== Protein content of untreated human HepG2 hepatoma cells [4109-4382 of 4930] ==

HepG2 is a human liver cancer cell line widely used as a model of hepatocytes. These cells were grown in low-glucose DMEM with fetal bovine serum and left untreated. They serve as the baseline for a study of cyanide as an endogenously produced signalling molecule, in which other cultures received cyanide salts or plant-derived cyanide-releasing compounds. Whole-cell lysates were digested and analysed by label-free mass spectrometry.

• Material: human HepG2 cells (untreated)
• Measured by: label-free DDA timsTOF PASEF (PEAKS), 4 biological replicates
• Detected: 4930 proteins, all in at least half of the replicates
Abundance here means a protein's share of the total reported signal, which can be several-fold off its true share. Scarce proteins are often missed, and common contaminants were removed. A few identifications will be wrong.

• FERM, ARHGEF and pleckstrin domain-containing protein 2 (FARP2) — 23 ppm
• Ubiquitin-conjugating enzyme E2 R1 (CDC34) — 23 ppm
• Cyclin-L1 (CCNL1) — 23 ppm
• Prostaglandin reductase 1 (PTGR1) — 23 ppm
• Probable arginine--tRNA ligase, mitochondrial (RARS2) — 23 ppm
• Tudor-interacting repair regulator protein (NUDT16L1) — 23 ppm
• ATP-binding cassette sub-family C member 6 (ABCC6) — 23 ppm
• Syntaxin-binding protein 6 (STXBP6) — 23 ppm
• GTP-binding protein 8 (GTPBP8) — 23 ppm
• Ufm1-specific protease 2 (UFSP2) — 23 ppm
• Thiopurine S-methyltransferase (TPMT) — 23 ppm
• Poly(ADP-ribose) glycohydrolase (PARG) — 23 ppm
• ATP synthase mitochondrial F1 complex assembly factor 1 (ATPAF1) — 23 ppm
• Large ribosomal subunit protein eL42 (RPL36A) — 23 ppm
• Zinc finger homeobox protein 3 (ZFHX3) — 23 ppm
• Arf-GAP with GTPase, ANK repeat and PH domain-containing protein 1 (AGAP1) — 23 ppm
• Mitochondrial fission process protein 1 (MTFP1) — 23 ppm
• Autophagy protein 5 (ATG5) — 23 ppm
• HAUS augmin-like complex subunit 6 (HAUS6) — 23 ppm
• Secernin-2 (SCRN2) — 23 ppm
• Butyrophilin subfamily 2 member A1 (BTN2A1) — 23 ppm
• Thymocyte nuclear protein 1 (THYN1) — 23 ppm
• Apoptosis-stimulating of p53 protein 2 (TP53BP2) — 23 ppm
• Cytochrome c oxidase subunit 7A2-like, mitochondrial (COX7A2L) — 22 ppm
• Methyl-CpG-binding domain protein 2 (MBD2) — 22 ppm
• Phosphatidylserine lipase ABHD16A (ABHD16A) — 22 ppm
• Heterogeneous nuclear ribonucleoprotein A1-like 3 (HNRNPA1L3) — 22 ppm
• GTP-binding protein 10 (GTPBP10) — 22 ppm
• Protein mono-ADP-ribosyltransferase PARP4 (PARP4) — 22 ppm
• FLYWCH family member 2 (FLYWCH2) — 22 ppm
• Sharpin (SHARPIN) — 22 ppm
• Epithelial splicing regulatory protein 1 (ESRP1) — 22 ppm
• AT-rich interactive domain-containing protein 4B (ARID4B) — 22 ppm
• N-alpha-acetyltransferase 40 (NAA40) — 22 ppm
• Ankyrin repeat domain-containing protein 36B (ANKRD36B) — 22 ppm
• Protein NipSnap homolog 3A (NIPSNAP3A) — 22 ppm
• PH domain leucine-rich repeat-containing protein phosphatase 1 (PHLPP1) — 22 ppm
• Cytochrome P450 2S1 (CYP2S1) — 22 ppm
• Exocyst complex component 3 (EXOC3) — 22 ppm
• Protein pelota homolog (PELO) — 22 ppm
• ATP-binding cassette sub-family C member 3 (ABCC3) — 22 ppm
• Epithelial cell adhesion molecule (EPCAM) — 22 ppm
• Dehydrogenase/reductase SDR family member 11 (DHRS11) — 22 ppm
• RUN and FYVE domain-containing protein 1 (RUFY1) — 22 ppm
• Acyl-coenzyme A thioesterase 8 (ACOT8) — 22 ppm
• Telomerase-binding protein EST1A (SMG6) — 22 ppm
• AF4/FMR2 family member 4 (AFF4) — 22 ppm
• Kinase D-interacting substrate of 220 kDa (KIDINS220) — 22 ppm
• Intersectin-2 (ITSN2) — 22 ppm
• DNA polymerase alpha catalytic subunit (POLA1) — 22 ppm
• DIS3-like exonuclease 2 (DIS3L2) — 22 ppm
• NPC intracellular cholesterol transporter 1 (NPC1) — 22 ppm
• 26S proteasome non-ATPase regulatory subunit 10 (PSMD10) — 22 ppm
• GRAM domain-containing protein 4 (GRAMD4) — 22 ppm
• Pleckstrin homology domain-containing family A member 6 (PLEKHA6) — 22 ppm
• Transducin-like enhancer protein 3 (TLE3) — 22 ppm
• UAP56-interacting factor (FYTTD1) — 22 ppm
• ATP-dependent 6-phosphofructokinase, platelet type (PFKP) — 22 ppm
• Sodium/potassium-transporting ATPase subunit alpha-2 (ATP1A2) — 22 ppm
• eIF5-mimic protein 2 (BZW1) — 22 ppm
• DNA polymerase delta subunit 3 (POLD3) — 22 ppm
• Polypeptide N-acetylgalactosaminyltransferase 1 (GALNT1) — 22 ppm
• DNA excision repair protein ERCC-6 (ERCC6) — 22 ppm
• Protein LZIC (LZIC) — 22 ppm
• WD repeat-containing protein 11 (WDR11) — 22 ppm
• E3 ubiquitin-protein ligase ARIH2 (ARIH2) — 22 ppm
• Receptor-binding cancer antigen expressed on SiSo cells (EBAG9) — 22 ppm
• Acetoacetyl-CoA synthetase (AACS) — 21 ppm
• Terminal uridylyltransferase 7 (TUT7) — 21 ppm
• Kinesin-like protein KIF18B (KIF18B) — 21 ppm
• Signal transducing adapter molecule 2 (STAM2) — 21 ppm
• Electrogenic aspartate/glutamate antiporter SLC25A12, mitochondrial (SLC25A12) — 21 ppm
• Geranylgeranyl transferase type-2 subunit beta (RABGGTB) — 21 ppm
• Growth hormone-inducible transmembrane protein (GHITM) — 21 ppm
• DnaJ homolog subfamily C member 16 (DNAJC16) — 21 ppm
• DNA-directed RNA polymerase II subunit GRINL1A (POLR2M) — 21 ppm
• Iron-sulfur cluster assembly 1 homolog, mitochondrial (ISCA1) — 21 ppm
• Pre-mRNA-splicing factor CWC25 homolog (CWC25) — 21 ppm
• RNA N(6)-adenosine-methyltransferase METTL16 (METTL16) — 21 ppm
• Condensin-2 complex subunit D3 (NCAPD3) — 21 ppm
• Ubiquinone biosynthesis monooxygenase COQ6, mitochondrial (COQ6) — 21 ppm
• Sodium/potassium-transporting ATPase subunit alpha-4 (ATP1A4) — 21 ppm
• Leucine-rich repeat-containing protein 40 (LRRC40) — 21 ppm
• Activating signal cointegrator 1 complex subunit 2 (ASCC2) — 21 ppm
• Ubiquitin-conjugating enzyme E2 D3 (UBE2D3) — 21 ppm
• Probable proline--tRNA ligase, mitochondrial (PARS2) — 21 ppm
• E3 ubiquitin-protein ligase synoviolin (SYVN1) — 21 ppm
• Nucleic acid dioxygenase ALKBH1 (ALKBH1) — 21 ppm
• rRNA-processing protein UTP23 homolog (UTP23) — 21 ppm
• 2-methoxy-6-polyprenyl-1,4-benzoquinol methylase, mitochondrial (COQ5) — 21 ppm
• Signal peptidase complex catalytic subunit SEC11C (SEC11C) — 21 ppm
• Paralemmin-3 (PALM3) — 21 ppm
• Protein S100-P (S100P) — 21 ppm
• Gem-associated protein 7 (GEMIN7) — 21 ppm
• Enolase-phosphatase E1 (ENOPH1) — 21 ppm
• Transcription factor Gibbin (AHDC1) — 21 ppm
• Transcriptional adapter 3 (TADA3) — 21 ppm
• E3 ubiquitin-protein ligase KCMF1 (KCMF1) — 21 ppm
• Transmembrane protein 237 (TMEM237) — 21 ppm
• Large ribosomal subunit protein bL20m (MRPL20) — 21 ppm
• Protein TASOR 2 (TASOR2) — 21 ppm
• Myb/SANT-like DNA-binding domain-containing protein 2 (MSANTD2) — 21 ppm
• BET1 homolog (BET1) — 21 ppm
• Thiol S-methyltransferase TMT1A (TMT1A) — 21 ppm
• Receptor-interacting serine/threonine-protein kinase 1 (RIPK1) — 21 ppm
• Serum response factor-binding protein 1 (SRFBP1) — 21 ppm
• Lymphokine-activated killer T-cell-originated protein kinase (PBK) — 21 ppm
• Box C/D snoRNA protein 1 (ZNHIT6) — 21 ppm
• Rootletin (CROCC) — 21 ppm
• Ras-related protein Rap-2c (RAP2C) — 21 ppm
• Cadherin-1 (CDH1) — 21 ppm
• Serine/arginine-rich splicing factor 8 (SRSF8) — 21 ppm
• Threonine synthase-like 1 (THNSL1) — 21 ppm
• Acyl-coenzyme A thioesterase 1 (ACOT1) — 21 ppm
• von Willebrand factor A domain-containing protein 1 (VWA1) — 21 ppm
• Charged multivesicular body protein 2a (CHMP2A) — 21 ppm
• tRNA (cytosine(72)-C(5))-methyltransferase NSUN6 (NSUN6) — 21 ppm
• Endophilin-B2 (SH3GLB2) — 21 ppm
• TBC1 domain family member 9B (TBC1D9B) — 21 ppm
• EH domain-binding protein 1-like protein 1 (EHBP1L1) — 21 ppm
• Dynein light chain 2, cytoplasmic (DYNLL2) — 21 ppm
• Ubiquitin carboxyl-terminal hydrolase 3 (USP3) — 21 ppm
• Eukaryotic translation initiation factor 4E type 2 (EIF4E2) — 20 ppm
• Vacuolar protein sorting-associated protein 16 homolog (VPS16) — 20 ppm
• DNA polymerase beta (POLB) — 20 ppm
• NADH-cytochrome b5 reductase 1 (CYB5R1) — 20 ppm
• 5-formyltetrahydrofolate cyclo-ligase (MTHFS) — 20 ppm
• Vacuolar protein sorting-associated protein 18 homolog (VPS18) — 20 ppm
• Tuberin (TSC2) — 20 ppm
• Putative ATP-dependent RNA helicase DHX57 (DHX57) — 20 ppm
• Sorting nexin-15 (SNX15) — 20 ppm
• Differentially expressed in FDCP 6 homolog (DEF6) — 20 ppm
• Nuclease EXOG, mitochondrial (EXOG) — 20 ppm
• Deubiquitinase OTUD6B (OTUD6B) — 20 ppm
• Protein XRP2 (RP2) — 20 ppm
• Intermembrane lipid transfer protein VPS13C (VPS13C) — 20 ppm
• Plasma serine protease inhibitor (SERPINA5) — 20 ppm
• Ceramide synthase 1 (CERS1) — 20 ppm
• Glucoside xylosyltransferase 1 (GXYLT1) — 20 ppm
• Caveolae-associated protein 1 (CAVIN1) — 20 ppm
• Cytoplasmic dynein 1 intermediate chain 1 (DYNC1I1) — 20 ppm
• Vacuolar ATPase assembly protein VMA12 (VMA12) — 20 ppm
• Alpha-galactosidase A (GLA) — 20 ppm
• Rho guanine nucleotide exchange factor 7 (ARHGEF7) — 20 ppm
• Lipid scramblase CLPTM1L (CLPTM1L) — 20 ppm
• B-cell receptor-associated protein 29 (BCAP29) — 20 ppm
• WD repeat-containing protein 81 (WDR81) — 20 ppm
• RING-box protein 2 (RNF7) — 20 ppm
• Hepatic and glial cell adhesion molecule (HEPACAM) — 20 ppm
• Sorting nexin-8 (SNX8) — 20 ppm
• Polycystin-2 (PKD2) — 20 ppm
• Transportin-3 (TNPO3) — 20 ppm
• TBC1 domain family member 20 (TBC1D20) — 20 ppm
• Aspartate beta-hydroxylase domain-containing protein 1 (ASPHD1) — 20 ppm
• ATP-dependent RNA helicase DDX19B (DDX19B) — 20 ppm
• BLOC-2 complex member HPS6 (HPS6) — 20 ppm
• Inositol polyphosphate 1-phosphatase (INPP1) — 20 ppm
• Protein ARK2N (ARK2N) — 20 ppm
• Cartilage-associated protein (CRTAP) — 20 ppm
• Sorting nexin-30 (SNX30) — 20 ppm
• Translation factor GUF1, mitochondrial (GUF1) — 20 ppm
• Dynein axonemal heavy chain 9 (DNAH9) — 20 ppm
• Small ribosomal subunit protein mS33 (MRPS33) — 20 ppm
• ADP-ribosylation factor-like protein 1 (ARL1) — 20 ppm
• Sodium- and chloride-dependent GABA transporter 3 (SLC6A11) — 19 ppm
• Centrosomal protein of 57 kDa (CEP57) — 19 ppm
• Actin-related protein 8 (ACTR8) — 19 ppm
• Chromobox protein homolog 2 (CBX2) — 19 ppm
• Integrator complex subunit 6 (INTS6) — 19 ppm
• Transmembrane emp24 domain-containing protein 2 (TMED2) — 19 ppm
• HAUS augmin-like complex subunit 8 (HAUS8) — 19 ppm
• DNA-directed RNA polymerase II subunit RPB7 (POLR2G) — 19 ppm
• E3 ubiquitin-protein ligase TRIM32 (TRIM32) — 19 ppm
• Integrator complex subunit 11 (INTS11) — 19 ppm
• General transcription and DNA repair factor IIH helicase/translocase subunit XPB (ERCC3) — 19 ppm
• Unconventional myosin-Id (MYO1D) — 19 ppm
• Probable E3 ubiquitin-protein ligase IRF2BPL (IRF2BPL) — 19 ppm
• Calmodulin-regulated spectrin-associated protein 2 (CAMSAP2) — 19 ppm
• ABHD16B (ABHD16B) — 19 ppm
• Zinc finger protein 346 (ZNF346) — 19 ppm
• TRIO and F-actin-binding protein (TRIOBP) — 19 ppm
• [F-actin]-monooxygenase MICAL1 (MICAL1) — 19 ppm
• Upstream stimulatory factor 2 (USF2) — 19 ppm
• Complement C2 (C2) — 19 ppm
• Protein arginine N-methyltransferase 6 (PRMT6) — 19 ppm
• RNA-binding protein 45 (RBM45) — 19 ppm
• Dehydrogenase/reductase SDR family member 7 (DHRS7) — 19 ppm
• eIF-2-alpha kinase GCN2 (EIF2AK4) — 19 ppm
• 3-keto-steroid reductase/17-beta-hydroxysteroid dehydrogenase 7 (HSD17B7) — 19 ppm
• Neugrin (NGRN) — 19 ppm
• Solute carrier family 2, facilitated glucose transporter member 8 (SLC2A8) — 19 ppm
• Nucleoplasmin-2 (NPM2) — 19 ppm
• UV excision repair protein RAD23 homolog A (RAD23A) — 19 ppm
• RNA demethylase ALKBH5 (ALKBH5) — 19 ppm
• Ski oncogene (SKI) — 19 ppm
• Lipoamide acyltransferase component of branched-chain alpha-keto acid dehydrogenase complex, mitochondrial (DBT) — 19 ppm
• Vesicle transport protein SFT2C (SFT2D3) — 19 ppm
• Non-structural maintenance of chromosomes element 4 homolog A (NSMCE4A) — 19 ppm
• Zinc finger protein 217 (ZNF217) — 19 ppm
• Renin receptor (ATP6AP2) — 19 ppm
• CCR4-NOT transcription complex subunit 7 (CNOT7) — 19 ppm
• TNF receptor-associated factor 2 (TRAF2) — 19 ppm
• Intraflagellar transport protein 25 homolog (IFT25) — 19 ppm
• Alpha-aminoadipic semialdehyde synthase, mitochondrial (AASS) — 19 ppm
• Flavin-containing monooxygenase 5 (FMO5) — 19 ppm
• Probable ATP-dependent RNA helicase DHX40 (DHX40) — 19 ppm
• Zinc finger CCCH domain-containing protein 8 (ZC3H8) — 19 ppm
• Heat shock 70 kDa protein 1-like (HSPA1L) — 19 ppm
• Stromal membrane-associated protein 2 (SMAP2) — 19 ppm
• Myc-associated zinc finger protein (MAZ) — 19 ppm
• DnaJ homolog subfamily A member 4 (DNAJA4) — 19 ppm
• 1-phosphatidylinositol 4,5-bisphosphate phosphodiesterase delta-1 (PLCD1) — 19 ppm
• CCA tRNA nucleotidyltransferase 1, mitochondrial (TRNT1) — 19 ppm
• Cell adhesion molecule 4 (CADM4) — 19 ppm
• Glycogen [starch] synthase, muscle (GYS1) — 19 ppm
• Serum paraoxonase/lactonase 3 (PON3) — 18 ppm
• Heat shock 70 kDa protein 6 (HSPA6) — 18 ppm
• cAMP-regulated phosphoprotein 19 (ARPP19) — 18 ppm
• Transcription factor SOX-12 (SOX12) — 18 ppm
• Acyl-CoA (8-3)-desaturase (FADS1) — 18 ppm
• RCC1 domain-containing protein 1 (RCCD1) — 18 ppm
• Transportin-2 (TNPO2) — 18 ppm
• Mitochondrial fission regulator 1-like (MTFR1L) — 18 ppm
• Disintegrin and metalloproteinase domain-containing protein 17 (ADAM17) — 18 ppm
• Cilia- and flagella-associated protein 298 (CFAP298) — 18 ppm
• Transmembrane and ubiquitin-like domain-containing protein 1 (TMUB1) — 18 ppm
• Thioredoxin domain-containing protein 15 (TXNDC15) — 18 ppm
• Zinc finger CCCH domain-containing protein 7A (ZC3H7A) — 18 ppm
• Homeobox protein MSX-1 (MSX1) — 18 ppm
• POTE ankyrin domain family member F (POTEF) — 18 ppm
• Junctional adhesion molecule A (F11R) — 18 ppm
• Ras-related protein Rab-43 (RAB43) — 18 ppm
• Glycerophosphodiester phosphodiesterase 1 (GDE1) — 18 ppm
• E3 ubiquitin-protein ligase ZFP91 (ZFP91) — 18 ppm
• Vacuolar protein-sorting-associated protein 25 (VPS25) — 18 ppm
• PHD finger protein 20 (PHF20) — 18 ppm
• [Pyruvate dehydrogenase (acetyl-transferring)] kinase isozyme 1, mitochondrial (PDK1) — 18 ppm
• Enoyl-[acyl-carrier-protein] reductase, mitochondrial (MECR) — 18 ppm
• Insulin receptor (INSR) — 18 ppm
• NK-tumor recognition protein (NKTR) — 18 ppm
• Cell division cycle-associated protein 2 (CDCA2) — 18 ppm
• Zinc finger protein 516 (ZNF516) — 18 ppm
• Histone acetyltransferase p300 (EP300) — 18 ppm
• Protein Spindly (SPDL1) — 18 ppm
• Bridge-like lipid transfer protein family member 3A (BLTP3A) — 18 ppm
• Chitinase domain-containing protein 1 (CHID1) — 18 ppm
• tRNA (guanine(10)-N(2))-methyltransferase TRMT11 (TRMT11) — 18 ppm
• Cyclin-dependent kinases regulatory subunit 1 (CKS1B) — 18 ppm
• MHC class II regulatory factor RFX1 (RFX1) — 18 ppm
• Low-density lipoprotein receptor-related protein 11 (LRP11) — 18 ppm
• Endonuclease III-like protein 1 (NTHL1) — 18 ppm
• Vacuolar fusion protein MON1 homolog B (MON1B) — 18 ppm
• Beta-adrenergic receptor kinase 1 (GRK2) — 18 ppm
• AP-4 complex accessory subunit Tepsin (TEPSIN) — 18 ppm
• Superkiller complex protein 3 (SKIC3) — 18 ppm
• UDP-glucuronic acid decarboxylase 1 (UXS1) — 18 ppm
• Solute carrier family 12 member 6 (SLC12A6) — 18 ppm
• Phostensin (PPP1R18) — 18 ppm
• Receptor-type tyrosine-protein phosphatase alpha (PTPRA) — 18 ppm
• ADP-ribosylation factor-like protein 8B (ARL8B) — 18 ppm
• Pleckstrin homology domain-containing family A member 5 (PLEKHA5) — 18 ppm
• Lysosomal acid phosphatase (ACP2) — 18 ppm
• KN motif and ankyrin repeat domain-containing protein 2 (KANK2) — 18 ppm
• Iron-sulfur cluster assembly 2 homolog, mitochondrial (ISCA2) — 18 ppm
• Histone-lysine N-methyltransferase 2D (KMT2D) — 18 ppm
• Protein phosphatase 1 regulatory subunit 3E (PPP1R3E) — 18 ppm
• Splicing factor, arginine/serine-rich 19 (SCAF1) — 18 ppm
• Zinc finger CCHC domain-containing protein 2 (ZCCHC2) — 18 ppm
• Tetratricopeptide repeat protein 27 (TTC27) — 18 ppm
• Kinetochore protein NDC80 homolog (NDC80) — 18 ppm
• Mitotic checkpoint serine/threonine-protein kinase BUB1 beta (BUB1B) — 17 ppm
• TBC1 domain family member 24 (TBC1D24) — 17 ppm
• Isocitrate dehydrogenase [NAD] subunit gamma, mitochondrial (IDH3G) — 17 ppm
• Nuclear envelope pore membrane protein POM 121C (POM121C) — 17 ppm